EdU click capture of nascent chromatin versus a no-EdU background control in human U2OS osteosarcoma cells

Replicating human U2OS osteosarcoma cells were fed the thymidine analogue EdU, which is built into newly synthesised DNA. After click chemistry attached a biotin handle to the EdU, the labelled chromatin was captured on streptavidin beads. The proteins recovered were compared with those from untreated cells never given EdU, processed in the same way, so that proteins sticking to the beads without specific capture can be told apart from true chromatin components.

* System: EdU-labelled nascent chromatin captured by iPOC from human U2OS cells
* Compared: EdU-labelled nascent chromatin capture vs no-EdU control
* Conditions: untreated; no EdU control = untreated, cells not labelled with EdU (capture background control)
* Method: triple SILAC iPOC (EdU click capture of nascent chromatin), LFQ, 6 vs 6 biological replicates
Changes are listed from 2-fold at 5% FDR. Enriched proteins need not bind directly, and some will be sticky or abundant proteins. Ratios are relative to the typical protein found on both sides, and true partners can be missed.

Of 439 proteins compared, 90 were enriched.

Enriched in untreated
gene_name	accession	protein_name	fold_change
H3C15	Q71DI3	Histone H3.2	18×
HP1BP3	Q5SSJ5	Heterochromatin protein 1-binding protein 3	12×
HMGN2	P05204	Non-histone chromosomal protein HMG-17	11×
H2BC4/H2BC12L/H2BC12/…	P62807	Histone H2B type 1-C/E/F/G/I	11×
MACROH2A1	O75367	Core histone macro-H2A.1	11×
H2BC21/H2BC11/H2BC3/…	Q16778	Histone H2B type 2-E	9.7×
H1-1	Q02539	Histone H1.1	9.7×
H1-0	P07305	Histone H1.0	9.4×
CBX3	Q13185	Chromobox protein homolog 3	9.2×
KIF20A	O95235	Kinesin-like protein KIF20A	8.8×
H1-10	Q92522	Histone H1.10	8.5×
H4C1	P62805	Histone H4	8.4×
HDGF	P51858	Hepatoma-derived growth factor	8.3×
H1-2	P16403	Histone H1.2	8.2×
BAZ1B	Q9UIG0	Tyrosine-protein kinase BAZ1B	7.9×
TPX2	Q9ULW0	Targeting protein for Xklp2	7.9×
CDCA8	Q53HL2	Borealin	7.9×
MDC1	Q14676	Mediator of DNA damage checkpoint protein 1	7.8×
TOP2A	P11388	DNA topoisomerase 2-alpha	7.1×
RCC1	P18754	Regulator of chromosome condensation	6.5×
APEX1	P27695	DNA repair nuclease/redox regulator APEX1	6.5×
HMGB2	P26583	High mobility group protein B2	6.5×
RPS27A	P62979	Ubiquitin-ribosomal protein eS31 fusion protein	6.2×
PSIP1	O75475	PC4 and SFRS1-interacting protein	5.9×
MKI67	P46013	Proliferation marker protein Ki-67	5.6×
DEK	P35659	Protein DEK	5.2×
LMNB2	Q03252	Lamin-B2	5.1×
HMGB1/HMGB1P1	P09429	High mobility group protein B1	5×
TRIM28	Q13263	Transcription intermediary factor 1-beta	5×
SMARCA5	O60264	SWI/SNF-related matrix-associated actin-dependent regulator of chromatin subfamily A member 5	5×
UHRF1	Q96T88	E3 ubiquitin-protein ligase UHRF1	4.9×
PARP1	P09874	Poly [ADP-ribose] polymerase 1	4.8×
SUMO2	P61956	Small ubiquitin-related modifier 2	4.6×
RPS28	P62857	Small ribosomal subunit protein eS28	4.4×
PCNA	P12004	Proliferating cell nuclear antigen	4.2×
SUB1	P53999	Activated RNA polymerase II transcriptional coactivator p15	4.1×
LMNA	P02545	Prelamin-A/C	4.1×
EZHIP	Q86X51	EZH inhibitory protein	4×
CREM	Q03060	cAMP-responsive element modulator	3.9×
H2AC20/H2AC18	Q16777	Histone H2A type 2-C	3.8×
DNMT1	P26358	DNA (cytosine-5)-methyltransferase 1	3.7×
CMAS	Q8NFW8	N-acylneuraminate cytidylyltransferase	3.7×
RECQL	P46063	ATP-dependent DNA helicase Q1	3.7×
SF3A2	Q15428	Splicing factor 3A subunit 2	3.6×
SUPT16H	Q9Y5B9	FACT complex subunit SPT16	3.5×
SMC1A	Q14683	Structural maintenance of chromosomes protein 1A	3.5×
TOP1	P11387	DNA topoisomerase 1	3.4×
LMNB1	P20700	Lamin-B1	3.4×
ANLN	Q9NQW6	Anillin	3.3×
NUMA1	Q14980	Nuclear mitotic apparatus protein 1	3.3×
FEN1	P39748	Flap endonuclease 1	3.3×
KIF4A	O95239	Chromosome-associated kinesin KIF4A	3.3×
CHD4	Q14839	Chromodomain-helicase-DNA-binding protein 4	3.2×
PCNP	Q8WW12	PEST proteolytic signal-containing nuclear protein	3.2×
IFI16	Q16666	Gamma-interferon-inducible protein 16	3×
DDB2	Q92466	DNA damage-binding protein 2	3×
RAN	P62826	GTP-binding nuclear protein Ran	2.9×
CHAMP1	Q96JM3	Chromosome alignment-maintaining phosphoprotein 1	2.9×
RFC3	P40938	Replication factor C subunit 3	2.8×
MTA2	O94776	Metastasis-associated protein MTA2	2.7×
DNAJC8	O75937	DnaJ homolog subfamily C member 8	2.6×
XRCC6	P12956	X-ray repair cross-complementing protein 6	2.6×
PAPSS1	O43252	Bifunctional 3'-phosphoadenosine 5'-phosphosulfate synthase 1	2.6×
MCM7	P33993	DNA replication licensing factor MCM7	2.6×
MCM4	P33991	DNA replication licensing factor MCM4	2.6×
RBBP4	Q09028	Histone-binding protein RBBP4	2.5×
CMSS1	Q9BQ75	Protein CMSS1	2.5×
MCM3	P25205	DNA replication licensing factor MCM3	2.5×
SSRP1	Q08945	FACT complex subunit SSRP1	2.5×
SMU1	Q2TAY7	WD40 repeat-containing protein SMU1	2.4×
SMC3	Q9UQE7	Structural maintenance of chromosomes protein 3	2.4×
MCM2	P49736	DNA replication licensing factor MCM2	2.4×
PPM1G	O15355	Protein phosphatase 1G	2.4×
TPR	P12270	Nucleoprotein TPR	2.4×
RFC4	P35249	Replication factor C subunit 4	2.3×
MSH6	P52701	DNA mismatch repair protein Msh6	2.3×
KIF2A	O00139	Kinesin-like protein KIF2A	2.3×
RAD23B	P54727	UV excision repair protein RAD23 homolog B	2.3×
LEMD2	Q8NC56	LEM domain-containing protein 2	2.3×
SRRT	Q9BXP5	Serrate RNA effector molecule homolog	2.3×
MCM5	P33992	DNA replication licensing factor MCM5	2.3×
RFC2	P35250	Replication factor C subunit 2	2.2×
PPIB	P23284	Peptidyl-prolyl cis-trans isomerase B	2.2×
TMPO	P42166	Lamina-associated polypeptide 2, isoform alpha	2.1×
TP53BP1	Q12888	TP53-binding protein 1	2.1×
HNRNPD	Q14103	Heterogeneous nuclear ribonucleoprotein D0	2.1×
TPI1	P60174	Triosephosphate isomerase	2.1×
HNRNPU	Q00839	Heterogeneous nuclear ribonucleoprotein U	2.1×
SMARCA4	P51532	SWI/SNF-related matrix-associated actin-dependent regulator of chromatin subfamily A member 4	2×
NCL	P19338	Nucleolin	2×

The most enriched proteins are core and linker histones (H3.2, H2B, H4, several H1 variants and macroH2A.1), together with architectural chromatin proteins such as HMGN2, HMGB1/2, HP1BP3, CBX3 and DEK, as expected for DNA-bound material. Mitotic and proliferation-associated chromatin proteins such as TPX2, borealin, topoisomerase 2-alpha and Ki-67 also rank high, consistent with dividing cells. These values express enrichment over bead background rather than the abundance of each protein on chromatin.